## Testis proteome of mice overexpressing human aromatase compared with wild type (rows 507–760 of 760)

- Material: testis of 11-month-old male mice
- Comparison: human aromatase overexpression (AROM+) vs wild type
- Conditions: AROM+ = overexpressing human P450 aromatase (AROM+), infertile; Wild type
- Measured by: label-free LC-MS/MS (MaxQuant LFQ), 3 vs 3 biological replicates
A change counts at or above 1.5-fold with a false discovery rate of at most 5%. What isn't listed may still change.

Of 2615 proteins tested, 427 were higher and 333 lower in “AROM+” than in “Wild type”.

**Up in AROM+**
- Mfge8 Lactadherin; 2.3x
- Cnn3 Calponin-3; 2.2x
- Camk2d Calcium/calmodulin-dependent protein kinase type II subunit delta; 2.2x
- Ilk Scaffold protein ILK; 2.2x
- Ppp1r12a Protein phosphatase 1 regulatory subunit 12A; 2.2x
- Atp6v0a1 V-type proton ATPase 116 kDa subunit a 1; 2.2x
- Sptbn1 Spectrin beta chain, non-erythrocytic 1; 2.2x
- Acadm Medium-chain specific acyl-CoA dehydrogenase, mitochondrial; 2.2x
- Lamtor1 Ragulator complex protein LAMTOR1; 2.2x
- Slc25a12 Electrogenic aspartate/glutamate antiporter SLC25A12, mitochondrial; 2.2x
- Ubtf Nucleolar transcription factor 1; 2.2x
- Scpep1 Retinoid-inducible serine carboxypeptidase; 2.2x
- Mapk14 Mitogen-activated protein kinase 14; 2.2x
- Sts Steryl-sulfatase; 2.2x
- Tpm3 Tropomyosin alpha-3 chain; 2.1x
- Arhgdia Rho GDP-dissociation inhibitor 1; 2.1x
- Atp6v0d1 V-type proton ATPase subunit d 1; 2.1x
- Rab8b Ras-related protein Rab-8B; 2.1x
- Cd36 Platelet glycoprotein 4; 2.1x
- Papss1 Bifunctional 3'-phosphoadenosine 5'-phosphosulfate synthase 1; 2.1x
- Stx7 Syntaxin-7; 2.1x
- Galk2 N-acetylgalactosamine kinase; 2.1x
- Acadsb Short/branched chain specific acyl-CoA dehydrogenase, mitochondrial; 2.1x
- Cfh Complement factor H; 2.1x
- Vdac1 Non-selective voltage-gated ion channel VDAC1; 2.1x
- Hsd17b10 3-hydroxyacyl-CoA dehydrogenase type-2; 2.1x
- Hspe1 10 kDa heat shock protein, mitochondrial; 2.1x
- Anxa2 Annexin A2; 2.1x
- Eml2 Echinoderm microtubule-associated protein-like 2; 2.1x
- Decr1 2,4-dienoyl-CoA reductase [(3E)-enoyl-CoA-producing], mitochondrial; 2.1x
- Tmem43 Transmembrane protein 43; 2.1x
- Rock2 Rho-associated protein kinase 2; 2.1x
- Sfxn1 Sideroflexin-1; 2x
- Lmnb1 Lamin-B1; 2x
- Nedd4 E3 ubiquitin-protein ligase NEDD4; 2x
- Nnt NAD(P) transhydrogenase, mitochondrial; 2x
- Numa1 Nuclear mitotic apparatus protein 1; 2x
- Lgals1 Galectin-1; 2x
- Gnaq Guanine nucleotide-binding protein G(q) subunit alpha; 2x
- Anxa11 Annexin A11; 2x
- Mybbp1a Myb-binding protein 1A; 2x
- Psme1 Proteasome activator complex subunit 1; 2x
- Atp6v1b2 V-type proton ATPase subunit B, brain isoform; 2x
- Rcn1 Reticulocalbin-1; 2x
- Cyfip1 Cytoplasmic FMR1-interacting protein 1; 2x
- Cat Catalase; 2x
- Nckap1 Nck-associated protein 1; 2x
- Stoml2 Stomatin-like protein 2, mitochondrial; 2x
- Gaa Lysosomal alpha-glucosidase; 2x
- Capns1 Calpain small subunit 1; 2x
- Myo6 Unconventional myosin-VI; 2x
- Mgll Monoglyceride lipase; 2x
- Prcp Lysosomal Pro-X carboxypeptidase; 2x
- Atp6v1a V-type proton ATPase catalytic subunit A; 1.9x
- Anp32a Acidic leucine-rich nuclear phosphoprotein 32 family member A; 1.9x
- Rragc/Rragd Ras-related GTP-binding protein C; 1.9x
- Bphl Serine hydrolase BPHL; 1.9x
- Atp6v1e1 V-type proton ATPase subunit E 1; 1.9x
- Camk2g Calcium/calmodulin-dependent protein kinase type II subunit gamma; 1.9x
- Vps4b Vacuolar protein sorting-associated protein 4B; 1.9x
- Blvra Biliverdin reductase A; 1.9x
- Hpcal1/Hpca Hippocalcin-like protein 1; 1.9x
- Atp6v1c1 V-type proton ATPase subunit C 1; 1.9x
- Myh11 Myosin-11; 1.9x
- Zmpste24 CAAX prenyl protease 1 homolog; 1.9x
- Cyb5a Cytochrome b5; 1.9x
- Add1 Alpha-adducin; 1.9x
- Eci1 Enoyl-CoA delta isomerase 1, mitochondrial; 1.9x
- Pcyox1 Prenylcysteine oxidase 1; 1.9x
- H1-2 Histone H1.2; 1.9x
- Npl N-acetylneuraminate lyase; 1.9x
- Amdhd2 N-acetylglucosamine-6-phosphate deacetylase; 1.9x
- Nop56 Nucleolar protein 56; 1.8x
- Psme2 Proteasome activator complex subunit 2; 1.8x
- Clta Clathrin light chain A; 1.8x
- Ncstn Nicastrin; 1.8x
- Pak2 Serine/threonine-protein kinase PAK 2; 1.8x
- Got2 Aspartate aminotransferase, mitochondrial; 1.8x
- Pitrm1 Presequence protease, mitochondrial; 1.8x
- Aoc3 Amine oxidase [copper-containing] 3; 1.8x
- Arpc4 Actin-related protein 2/3 complex subunit 4; 1.8x
- Cavin1 Caveolae-associated protein 1; 1.8x
- Lonp1 Lon protease homolog, mitochondrial; 1.8x
- Rap1b Ras-related protein Rap-1b; 1.8x
- Ak3 GTP:AMP phosphotransferase AK3, mitochondrial; 1.8x
- Serpinb6 Serpin B6; 1.8x
- Copg1 Coatomer subunit gamma-1; 1.8x
- Plin3 Perilipin-3; 1.8x
- Arl8a ADP-ribosylation factor-like protein 8A; 1.8x
- Rtn4 Reticulon-4; 1.8x
- Sqor Sulfide:quinone oxidoreductase, mitochondrial; 1.8x
- Glb1 Beta-galactosidase; 1.8x
- Gnas Guanine nucleotide-binding protein G(s) subunit alpha isoforms XLas; 1.8x
- Ctnna1 Catenin alpha-1; 1.8x
- Rab9a Ras-related protein Rab-9A; 1.7x
- Vps26b Vacuolar protein sorting-associated protein 26B; 1.7x
- Atp2b1 Plasma membrane calcium-transporting ATPase 1; 1.7x
- Prdx1 Peroxiredoxin-1; 1.7x
- Pura Transcriptional activator protein Pur-alpha; 1.7x
- Ap3b1 AP-3 complex subunit beta-1; 1.7x
- Klc4 Kinesin light chain 4; 1.7x
- Etfa Electron transfer flavoprotein subunit alpha, mitochondrial; 1.7x
- Arhgap1 Rho GTPase-activating protein 1; 1.7x
- Dcakd Dephospho-CoA kinase domain-containing protein; 1.7x
- Rac1/Rac3 Ras-related C3 botulinum toxin substrate 1; 1.7x
- Glg1 Golgi apparatus protein 1; 1.7x
- Septin7 Septin-7; 1.7x
- Septin9 Septin-9; 1.7x
- Add3 Gamma-adducin; 1.7x
- Vcl Vinculin; 1.7x
- Mcam Cell surface glycoprotein MUC18; 1.7x
- Acads Short-chain specific acyl-CoA dehydrogenase, mitochondrial; 1.7x
- Rab5c Ras-related protein Rab-5C; 1.7x
- Vnn1 Pantetheinase; 1.7x
- Glo1 Lactoylglutathione lyase; 1.7x
- Gm2a Ganglioside GM2 activator; 1.7x
- Slc25a5 ADP/ATP translocase 2; 1.7x
- Acaa2 3-ketoacyl-CoA thiolase, mitochondrial; 1.7x
- Ndufa4 Cytochrome c oxidase subunit NDUFA4; 1.6x
- Pygb Glycogen phosphorylase, brain form; 1.6x
- Dkc1 H/ACA ribonucleoprotein complex subunit DKC1; 1.6x
- Atp6v1h V-type proton ATPase subunit H; 1.6x
- Exoc1 Exocyst complex component 1; 1.6x
- Snd1 Staphylococcal nuclease domain-containing protein 1; 1.6x
- Calu Calumenin; 1.6x
- Txndc5 Thioredoxin domain-containing protein 5; 1.6x
- Shtn1 Shootin-1; 1.6x
- Slc25a3 Solute carrier family 25 member 3; 1.6x
- Gapdh Glyceraldehyde-3-phosphate dehydrogenase; 1.6x
- Mapk3 Mitogen-activated protein kinase 3; 1.6x
- Akr1a1 Aldo-keto reductase family 1 member A1; 1.6x
- Spr Sepiapterin reductase; 1.6x
- Rhot1 Mitochondrial Rho GTPase 1; 1.6x
- Nans N-acetylneuraminate-9-phosphate synthase; 1.6x
- Pccb Propionyl-CoA carboxylase beta chain, mitochondrial; 1.6x
- Ctbp1 C-terminal-binding protein 1; 1.6x
- Txnrd1 Thioredoxin reductase 1, cytoplasmic; 1.6x
- Clint1 Clathrin interactor 1; 1.6x
- Rmdn2 Regulator of microtubule dynamics protein 2; 1.6x
- Vac14 Protein VAC14 homolog; 1.6x
- Aif1 Allograft inflammatory factor 1; 1.6x
- Slc25a13 Electrogenic aspartate/glutamate antiporter SLC25A13, mitochondrial; 1.6x
- Ppib Peptidyl-prolyl cis-trans isomerase B; 1.6x
- Pgd 6-phosphogluconate dehydrogenase, decarboxylating; 1.6x
- Ankfy1 Rabankyrin-5; 1.6x
- Ufc1 Ubiquitin-fold modifier-conjugating enzyme 1; 1.6x
- Cryzl2 Quinone oxidoreductase-like protein 2; 1.5x
- Ddah2 Putative hydrolase DDAH2; 1.5x
- Eif2s3x Eukaryotic translation initiation factor 2 subunit 3, X-linked; 1.5x
- Ywhah 14-3-3 protein eta; 1.5x
- Gnai2 Guanine nucleotide-binding protein G(i) subunit alpha-2; 1.5x
- Osbpl8 Oxysterol-binding protein-related protein 8; 1.5x
- Vti1b Vesicle transport through interaction with t-SNAREs homolog 1B; 1.5x
- Pitpna Phosphatidylinositol transfer protein alpha isoform; 1.5x
- Pon2 Serum paraoxonase/arylesterase 2; 1.5x
- Snx3 Sorting nexin-3; 1.5x
- Atp1a1 Sodium/potassium-transporting ATPase subunit alpha-1; 1.5x
- Slc25a4 ADP/ATP translocase 1; 1.5x
- Sfxn3 Sideroflexin-3; 1.5x
- Ubqln2 Ubiquilin-2; 1.5x
- Pfn1 Profilin-1; 1.5x

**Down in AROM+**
- Dtymk Thymidylate kinase; 1.8x
- Dr1 Protein Dr1; 1.8x
- Galnt3 Polypeptide N-acetylgalactosaminyltransferase 3; 1.8x
- Katnal1 Katanin p60 ATPase-containing subunit A-like 1; 1.8x
- L2hgdh L-2-hydroxyglutarate dehydrogenase, mitochondrial; 1.8x
- Ace Angiotensin-converting enzyme; 1.8x
- Pgrmc1 Membrane-associated progesterone receptor component 1; 1.8x
- Piwil2 Piwi-like protein 2; 1.8x
- Gfus GDP-L-fucose synthase; 1.8x
- Tcp1 T-complex protein 1 subunit alpha; 1.8x
- Tuba3a Tubulin alpha-3 chain; 1.7x
- Bpgm Bisphosphoglycerate mutase; 1.7x
- Wdr12 Ribosome biogenesis protein WDR12; 1.7x
- Stmn1 Stathmin; 1.7x
- Ppp5c Serine/threonine-protein phosphatase 5; 1.7x
- Acot7 Cytosolic acyl coenzyme A thioester hydrolase; 1.7x
- Hsp90aa1 Heat shock protein HSP 90-alpha; 1.7x
- Tusc3 Dolichyl-diphosphooligosaccharide--protein glycosyltransferase subunit TUSC3; 1.7x
- Mprip Myosin phosphatase Rho-interacting protein; 1.7x
- Gnl1 Guanine nucleotide-binding protein-like 1; 1.7x
- Pabpc1 Polyadenylate-binding protein 1; 1.7x
- Stk31 Serine/threonine-protein kinase 31; 1.7x
- Shmt1 Serine hydroxymethyltransferase, cytosolic; 1.7x
- Rabepk Rab9 effector protein with kelch motifs; 1.7x
- Atr Serine/threonine-protein kinase ATR; 1.7x
- Odad4 Outer dynein arm-docking complex subunit 4; 1.7x
- Acrbp Acrosin-binding protein; 1.7x
- Pde1c Dual specificity calcium/calmodulin-dependent 3',5'-cyclic nucleotide phosphodiesterase 1C; 1.7x
- Tpp2 Tripeptidyl-peptidase 2; 1.7x
- Pdcd4 Programmed cell death protein 4; 1.7x
- Cdv3 Protein CDV3; 1.7x
- Acp1 Low molecular weight phosphotyrosine protein phosphatase; 1.7x
- Igbp1b Immunoglobulin-binding protein 1b; 1.7x
- Gpd2 Glycerol-3-phosphate dehydrogenase, mitochondrial; 1.7x
- Pcyt2 Ethanolamine-phosphate cytidylyltransferase; 1.7x
- Arih1 E3 ubiquitin-protein ligase ARIH1; 1.7x
- Creld2 Protein disulfide isomerase Creld2; 1.7x
- Gsk3a Glycogen synthase kinase-3 alpha; 1.7x
- Cwc15 Spliceosome-associated protein CWC15 homolog; 1.7x
- Cul3 Cullin-3; 1.7x
- Tmx4 Thioredoxin-related transmembrane protein 4; 1.7x
- Cct4 T-complex protein 1 subunit delta; 1.7x
- Ptpa Serine/threonine-protein phosphatase 2A activator; 1.6x
- Cct3 T-complex protein 1 subunit gamma; 1.6x
- Gsta2 Glutathione S-transferase A2; 1.6x
- Kctd19 BTB/POZ domain-containing protein KCTD19; 1.6x
- Ccs Copper chaperone for superoxide dismutase; 1.6x
- Ubxn6 UBX domain-containing protein 6; 1.6x
- Arl3 ADP-ribosylation factor-like protein 3; 1.6x
- Dnaaf9 Dynein axonemal assembly factor 9; 1.6x
- Gmps GMP synthase [glutamine-hydrolyzing]; 1.6x
- Pgm2l1 Glucose 1,6-bisphosphate synthase; 1.6x
- Cct5 T-complex protein 1 subunit epsilon; 1.6x
- Sirt2 NAD-dependent protein deacetylase sirtuin-2; 1.6x
- Ppp2r1b Serine/threonine-protein phosphatase 2A 65 kDa regulatory subunit A beta isoform; 1.6x
- Hyou1 Hypoxia up-regulated protein 1; 1.6x
- Tomm34 Mitochondrial import receptor subunit TOM34; 1.6x
- Lrrc23 Leucine-rich repeat-containing protein 23; 1.6x
- Prkar2a cAMP-dependent protein kinase type II-alpha regulatory subunit; 1.6x
- Pcbp3 Poly(rC)-binding protein 3; 1.6x
- Hmox2 Heme oxygenase 2; 1.6x
- Prkaca cAMP-dependent protein kinase catalytic subunit alpha; 1.6x
- Gstt3 Glutathione S-transferase theta-3; 1.6x
- Phpt1 14 kDa phosphohistidine phosphatase; 1.6x
- Ppp4r1 Serine/threonine-protein phosphatase 4 regulatory subunit 1; 1.6x
- Sucla2 Succinate--CoA ligase [ADP-forming] subunit beta, mitochondrial; 1.6x
- Tuba4a Tubulin alpha-4A chain; 1.6x
- Edc4 Enhancer of mRNA-decapping protein 4; 1.6x
- St13 Hsc70-interacting protein; 1.6x
- Ppp1cc Serine/threonine-protein phosphatase PP1-gamma catalytic subunit; 1.6x
- Cdkn2aip CDKN2A-interacting protein; 1.6x
- Csnk2b Casein kinase II subunit beta; 1.6x
- Sypl1 Synaptophysin-like protein 1; 1.6x
- Cct6a T-complex protein 1 subunit zeta; 1.6x
- Enpp4 Bis(5'-adenosyl)-triphosphatase enpp4; 1.6x
- Fahd2a Oxaloacetate tautomerase Fahd2a, mitochondrial; 1.6x
- Cfap20 Cilia- and flagella-associated protein 20; 1.6x
- Dlat Dihydrolipoyllysine-residue acetyltransferase component of pyruvate dehydrogenase complex, mitochondrial; 1.6x
- Tbcel Tubulin-specific chaperone cofactor E-like protein; 1.6x
- Gpd1 Glycerol-3-phosphate dehydrogenase [NAD(+)], cytoplasmic; 1.5x
- Prkar1a cAMP-dependent protein kinase type I-alpha regulatory subunit; 1.5x
- Psmg2 Proteasome assembly chaperone 2; 1.5x
- Eif5 Eukaryotic translation initiation factor 5; 1.5x
- Pfn2 Profilin-2; 1.5x
- Rcn2 Reticulocalbin-2; 1.5x
- Eefsec Selenocysteine-specific elongation factor; 1.5x
- Ppm1b Protein phosphatase 1B; 1.5x
- Hspbp1 Hsp70-binding protein 1; 1.5x
- Eif4a2 Eukaryotic initiation factor 4A-II; 1.5x
- Atxn2l Ataxin-2-like protein; 1.5x
- Wdr77 Methylosome protein WDR77; 1.5x
- Uba3 NEDD8-activating enzyme E1 catalytic subunit; 1.5x
- Sugt1 Protein SGT1 homolog; 1.5x